## PE 22:5_18:2

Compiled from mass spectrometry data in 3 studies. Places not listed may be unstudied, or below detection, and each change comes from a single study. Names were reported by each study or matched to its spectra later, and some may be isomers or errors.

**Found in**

- skeletal muscle (Danio rerio) — 1 study
- MIA PaCa-2 cells (Homo sapiens) — 1 study
- liver (Mus musculus) — 1 study